## Homo sapiens NECAP2, Adaptin ear-binding coat-associated protein 2 [Q9NVZ3] (entries 1 to 235 of 707)

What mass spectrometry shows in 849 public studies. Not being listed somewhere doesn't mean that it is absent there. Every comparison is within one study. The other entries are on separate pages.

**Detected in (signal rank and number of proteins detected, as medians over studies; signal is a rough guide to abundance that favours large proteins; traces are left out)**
mature monocyte-derived dendritic cells  #350 of 3800 (1 study)
monocyte-derived mature dendritic cells  #380 of 3900 (1 study)
monocyte-derived mature dendritic cells (Homo sapiens with Human alphaherpesvirus 2)  #380 of 3900 (1 study)
mature monocyte-derived dendritic cells (Homo sapiens with human herpesvirus 2)  #420 of 3800 (1 study)
mature monocyte-derived dendritic cells (Homo sapiens with human herpesvirus 1)  #430 of 3800 (1 study)
monocyte-derived mature dendritic cells (Homo sapiens with Human alphaherpesvirus 1)  #460 of 3900 (1 study)
endothelial colony forming cells  #700 of 8300 (1 study)
blood outgrowth endothelial cells  #780 of 8300 (1 study)
liver endothelial cells  #820 of 8400 (1 study)
cardiac endothelial cells  #820 of 8400 (1 study)
kidney endothelial cells  #880 of 8500 (1 study)
lung endothelial cells  #940 of 8500 (1 study)
prostate cancer organoids  #880 of 7100 (1 study)
iPSC-derived macrophages  #710 of 4500 (4 studies, 660 to 1200)
spleen  #600 of 3200 (1 study)
brain endothelial cells  #990 of 8500 (1 study)
KURAMOCHI cells  #840 of 5100 (1 study)
vertebra  #930 of 5700 (1 study)
microglia  #1000 of 7200 (1 study)
pelvis  #910 of 5400 (1 study)
epithelial cells  #690 of 2900 (1 study)
monocyte-derived macrophages  #980 of 5700 (7 studies, 560 to 4200)
liver sinusoidal endothelial cells  #1100 of 6800 (1 study)
skull  #900 of 4200 (2 studies, 770 to 1000)
OPM-2 cells  #1300 of 8100 (1 study)
iPSC-derived astrocytes (Homo sapiens with JC polyomavirus)  #1200 of 7600 (1 study)
H460 cells  #1200 of 6500 (1 study)
cultured adipocytes  #1100 of 6000 (1 study)
iPSC-derived microglia  #1100 of 4800 (4 studies, 550 to 2700)
meninges  #870 of 3100 (1 study)
CD8+ T cell clones  #840 of 2800 (1 study)
ES-2 cells  #1100 of 4800 (1 study)
BEAS-2B cells  #1100 of 5100 (2 studies, 990 to 1300)
hematopoietic stem cells  #970 of 3500 (1 study)
CD4+ T cells  #1200 of 5200 (4 studies, 1000 to 3100)
aortic endothelial cells  #1300 of 6100 (2 studies, 1000 to 1500)
LP-1 cells  #1500 of 8100 (1 study)
brain microvascular endothelial cells  #1200 of 4900 (5 studies, 1100 to 2000)
circulating osteoprogenitor cells  #940 of 2900 (1 study)
adrenal gland  #1400 of 6300 (3 studies, 1200 to 2000)
IMR-90 cells  #1500 of 7500 (1 study)
dermal microvascular endothelial cells  #1500 of 6700 (2 studies, 1200 to 1700)
HFFF2 cells  #1500 of 6700 (1 study)
2-cell embryo  #1400 of 6100 (1 study)
glioblastoma cells  #1500 of 6800 (4 studies, 1200 to 3100)
naive T cells  #1400 of 5400 (1 study)
coronary artery endothelial cells  #1300 of 4700 (3 studies, 760 to 2100)
bone marrow reticulocytes  #790 of 1700 (1 study)
AML cells  #1500 of 6000 (3 studies, 1300 to 2400)
synovial membrane  #1600 of 7000 (1 study)
HUVEC-CS cells  #1500 of 5900 (1 study)
regulatory T cells  #1100 of 3100 (1 study)
HUVEC  #1500 of 6300 (6 studies, 890 to 2600)
CD4+CCR6+ T cells  #1400 of 5000 (1 study)
tumor  #1500 of 6200 (1 study)
iPSC-derived endothelial cells  #1600 of 6700 (1 study)
melanoma  #1700 of 7300 (3 studies, 1400 to 3200)
monocyte-derived dendritic cells  #930 of 2100 (1 study)
conventional CD4+ T cells  #1100 of 3000 (1 study)
memory T cells  #1500 of 5500 (1 study)
T-ALL cells  #1800 of 7500 (1 study)
aortic valve  #1300 of 3800 (1 study)
bone marrow  #1300 of 3800 (2 studies, 1200 to 1300)
QBI-293 cells  #1800 of 7000 (1 study)
pancreatic tumor  #1900 of 8200 (2 studies, 1400 to 2400)
HFFF2 cells (Homo sapiens with Human betaherpesvirus 5)  #1800 of 6800 (1 study)
NIH:OVCAR-3 cells  #1500 of 4900 (1 study)
cholangiocytes  #1800 of 7500 (1 study)
hESC-derived organoids  #1800 of 7200 (1 study)
intermediate monocytes  #1400 of 4100 (1 study)
pleura  #1600 of 5500 (1 study)
blastocyst  #1600 of 5800 (1 study)
T cells  #1300 of 3700 (7 studies, 880 to 2600)
CaOV3 cells  #1500 of 5000 (1 study)
1321N1 cells  #2300 of 11000 (1 study)
dental pulp stem cells  #1500 of 4400 (1 study)
skin organoid epidermis  #1900 of 7100 (1 study)
hepatic stellate cells  #1800 of 6400 (1 study)
bronchial epithelial cells (Homo sapiens with Severe acute respiratory syndrome coronavirus 2)  #1600 of 5400 (1 study)
reticulocytes  #760 of 1200 (1 study)
melanoma tumor  #1200 of 2700 (1 study)
breast  #1800 of 6600 (2 studies, 1800 to 1900)
IGROV1 cells  #1600 of 5200 (1 study)
placenta barrier model  #1900 of 7000 (1 study)
cardiac fibroblasts  #1300 of 3200 (2 studies, 1100 to 1400)
bronchial epithelial cells (Homo sapiens with Severe acute respiratory syndrome-related coronavirus)  #1700 of 5400 (1 study)
CD3+ T cells  #1300 of 3100 (1 study)
luminal progenitor cells  #1700 of 5800 (1 study)
tonsil  #1600 of 5000 (1 study)
germinal vesicle oocytes  #1800 of 6000 (1 study)
iPSC-derived astrocytes  #1900 of 6800 (4 studies, 1200 to 3300)
KM12L4a cells  #1800 of 5600 (1 study)
skeletal muscle myotubes  #1400 of 3400 (2 studies, 1100 to 1600)
tumor interstitial fluid  #1100 of 2200 (1 study)
LX-2 cells  #2000 of 7300 (2 studies, 1700 to 2400)
NCH82 cells  #1200 of 2600 (1 study)
dermal lymphatic endothelial cells  #1600 of 4600 (1 study)
liver metastasis  #2000 of 7000 (1 study)
SNU-387 cells  #1900 of 6300 (2 studies, 1700 to 2100)
vertebra bone marrow  #1800 of 5400 (1 study)
oral squamous cell carcinoma  #1600 of 4600 (1 study)
fibroblasts (Homo sapiens with Murine respirovirus)  #2000 of 7300 (1 study)
chronic lymphocytic leukemia cells  #1500 of 3800 (3 studies, 710 to 1900)
umbilical vein endothelial cells  #1800 of 5900 (3 studies, 860 to 2000)
peripheral blood mononuclear cells  #1800 of 5900 (5 studies, 1000 to 2000)
mesangial cells  #2000 of 6800 (1 study)
monocytes  #1300 of 3000 (3 studies, 1200 to 1800)
granulosa cells  #1800 of 5700 (1 study)
bone marrow mesenchymal stem cells  #1600 of 4400 (2 studies, 580 to 2600)
LPS141 cells  #2000 of 6600 (1 study)
skin fibroblasts  #1600 of 4100 (7 studies, 1300 to 2900)
LM2 cells  #2100 of 7400 (1 study)
HMEC-1 cells  #1400 of 3300 (1 study)
OVSAHO cells  #1700 of 5000 (1 study)
H1299 cells  #2100 of 7300 (3 studies, 1700 to 3200)
ARPE-19 cells  #2000 of 6600 (2 studies, 1300 to 2700)
MRC-5 cells  #1900 of 5900 (1 study)
SK-N-SH cells (Homo sapiens with Severe acute respiratory syndrome coronavirus 2)  #1700 of 4600 (1 study)
dermal fibroblasts  #1900 of 5700 (9 studies, middle half 1700 to 2000)
motor cortex  #1400 of 3000 (1 study)
placenta  #1300 of 2500 (1 study)
Jurkat cells  #2000 of 6500 (14 studies, middle half 1700 to 2700)
BJ-5ta cells  #2000 of 6400 (1 study)
cytotrophoblast progenitor cells  #1400 of 2900 (1 study)
fibroblasts  #2100 of 6800 (5 studies, 1100 to 2900)
peripheral blood leukocytes  #1600 of 4100 (1 study)
stem cell-derived islets  #1700 of 4700 (1 study)
lymphoma cell lines  #2400 of 9100 (1 study)
MRC-5 cells (Homo sapiens with Simian adenovirus Y25 with Severe acute respiratory syndrome coronavirus 2)  #1900 of 5900 (1 study)
kidney tubular epithelial cells  #2400 of 9200 (1 study)
macrophages  #1500 of 3600 (2 studies, 1000 to 2000)
HLE-B3 cells  #1700 of 4600 (1 study)
intestinal organoid monolayers (Homo sapiens with microbial community)  #2000 of 6300 (1 study)
MFM223 and MDA-MB-231 cells  #2100 of 6900 (1 study)
MEG-01 cells  #2200 of 7300 (2 studies, 2100 to 2300)
cultured breast cell line  #2100 of 6900 (1 study)
DAOY cells  #2000 of 5900 (2 studies, 1400 to 2600)
PC-3 cells  #2100 of 6900 (7 studies, 670 to 3800)
bronchial epithelial cells  #1900 of 5500 (1 study)
WI-38 cells  #1300 of 2500 (1 study)
CD8+ T cells  #1300 of 2400 (2 studies, 1200 to 1300)
esophagus  #2000 of 5800 (3 studies, 1500 to 2300)
MM.1S cells  #2000 of 5600 (8 studies, middle half 1100 to 2200)
osteoblasts  #2200 of 7100 (1 study)
AC16 cells  #2100 of 6500 (2 studies, 1600 to 2600)
K562 cells  #2000 of 6100 (21 studies, middle half 1700 to 2400)
AML blasts  #2000 of 5800 (2 studies, 1700 to 2300)
synovial fibroblasts  #1700 of 4100 (2 studies, 1300 to 2000)
U937 cells  #2000 of 5800 (5 studies, 1800 to 3200)
T24 cells  #2000 of 5700 (3 studies, 800 to 2500)
trophectoderm stem cells  #1400 of 3000 (1 study)
CD8+ CAR-T cells  #2100 of 6400 (1 study)
OVCAR-8 cells  #2100 of 6000 (3 studies, 1500 to 2900)
induced regulatory T cells  #1600 of 3500 (1 study)
THP-1 macrophages  #1900 of 4800 (8 studies, middle half 1500 to 2500)
neutrophils  #1900 of 5000 (1 study)
hTERT RPE-1 cells  #2400 of 7800 (2 studies, 2200 to 2600)
activated CD4+ T cells  #1600 of 3400 (1 study)
U1 cells (Homo sapiens with Human immunodeficiency virus 1)  #2200 of 6400 (1 study)
limbal epithelial stem cells  #1700 of 4100 (1 study)
lentoid bodies  #2500 of 8700 (1 study)
WPMY-1 cells  #1500 of 3100 (1 study)
pericytes (Homo sapiens with Severe acute respiratory syndrome coronavirus 2)  #2200 of 6500 (1 study)
SaOS-2 cells  #2300 of 7000 (1 study)
skull bone marrow  #1800 of 4300 (1 study)
pericytes (Homo sapiens with Human immunodeficiency virus 1 with Severe acute respiratory syndrome coronavirus 2)  #2200 of 6500 (1 study)
blood neutrophils  #1700 of 4000 (7 studies, 1200 to 2200)
meibomian gland carcinoma cells  #1700 of 3800 (1 study)
rectal cancer  #1700 of 4000 (1 study)
skin tumor  #2200 of 6500 (1 study)
foreskin fibroblasts  #2000 of 5100 (2 studies)
AsPC-1 cells  #2300 of 6700 (1 study)
colon goblet cells  #2300 of 6800 (1 study)
DU145 cells  #2200 of 6200 (2 studies, 2100 to 2300)
pericytes  #2300 of 6500 (1 study)
carotid atherosclerotic plaque  #1900 of 4400 (1 study)
subcutaneous adipose tissue  #1900 of 4800 (2 studies, 1800 to 2100)
cerebral cortex  #2200 of 6100 (2 studies, 2100 to 2300)
white matter  #1700 of 3600 (1 study)
lung  #1900 of 4400 (6 studies, 1600 to 2200)
low-grade serous ovarian carcinoma cell lines  #2100 of 5500 (1 study)
tumor-associated macrophages  #1900 of 4700 (2 studies, 720 to 3100)
SK-MEL-28 cells  #2900 of 11000 (1 study)
brown adipocytes  #1600 of 3100 (1 study)
cartilage chondrocytes  #1600 of 3100 (1 study)
endothelial cells  #1900 of 4300 (1 study)
mesenchymal stem cells  #2400 of 6800 (3 studies, 1600 to 4100)
VL-17A cells  #2200 of 6100 (1 study)
HPAC cells  #1900 of 4300 (2 studies, 1500 to 2200)
Burkitt lymphoma tumor  #2000 of 4900 (1 study)
SEM cells  #2600 of 8100 (1 study)
aortic smooth muscle cells  #2100 of 5300 (1 study)
colon organoids  #2500 of 7500 (1 study)
differentiated neural progenitor cells  #2200 of 5900 (1 study)
adipose-derived stem cells  #1600 of 3100 (1 study)
HT-29 cells  #2600 of 8300 (4 studies, 2300 to 3400)
HFFF-TERT fibroblasts  #2400 of 6900 (2 studies, 2000 to 2800)
myotubes  #2000 of 4800 (1 study)
leukemic stem/progenitor cells  #2600 of 7800 (1 study)
RCC4 cells  #2300 of 6300 (1 study)
jejunal mucosa  #2400 of 6400 (1 study)
colon cancer cells  #2300 of 6100 (1 study)
HFFF-TERT fibroblasts (Homo sapiens with Vaccinia virus)  #2500 of 6900 (2 studies, 2100 to 2800)
KBM-7 cells  #2600 of 7500 (1 study)
HMy2.C1R cells  #2600 of 7700 (1 study)
olfactory neuroepithelial cells  #1600 of 2900 (1 study)
1BR3-hTERT cells  #2600 of 7400 (1 study)
embryoid bodies  #2500 of 7200 (1 study)
JJN-3 cells  #2700 of 8400 (1 study)
JHOC-5 cells  #2500 of 6900 (2 studies, 920 to 4000)
AC16 cells (Homo sapiens with Severe acute respiratory syndrome coronavirus 2)  #2000 of 4400 (1 study)
MV4-11 cells  #2400 of 6700 (5 studies, 2200 to 3400)
cultured cancer cells  #2700 of 8300 (1 study)
transplanted colon organoids  #2500 of 6700 (1 study)
organotypic epidermis  #2500 of 6700 (1 study)
THP-1 cells  #2200 of 5100 (15 studies, middle half 1800 to 2800)
mammary epithelial and breast cancer cell lines  #2000 of 4300 (1 study)
H441 cells  #2700 of 7700 (2 studies, 2300 to 3000)
MOLT-4 cells  #2300 of 5600 (2 studies, 1600 to 2900)
iPSC-derived myoblasts  #2300 of 5700 (1 study)
KGN cells  #1900 of 4100 (3 studies, 1900 to 2100)
bronchoalveolar lavage fluid  #1700 of 3200 (2 studies, 810 to 2600)
A1847 cells  #2000 of 4400 (1 study)
RPTEC/TERT1 cells  #1900 of 4000 (1 study)
UT-7 cells  #2300 of 5900 (1 study)
Ewing sarcoma cells  #2600 of 7300 (1 study)
imBMEP-A cells  #1800 of 3500 (1 study)
exocrine pancreas  #2300 of 5800 (2 studies, 2200 to 2500)
peripheral blood leukemia cells  #2300 of 5600 (3 studies, 2100 to 2800)
skin  #2000 of 4200 (6 studies, 1500 to 3300)
HGEK-16 gingival keratinocytes (Homo sapiens with Aggregatibacter aphrophilus with Aggregatibacter actinomycetemcomitans)  #1800 of 3300 (1 study)
keratinocytes  #2000 of 4100 (6 studies, 540 to 2400)
A375R cells  #2300 of 5600 (1 study)
tear fluid  #1700 of 3100 (2 studies, 1400 to 2000)
SW1990 cells  #2600 of 7000 (1 study)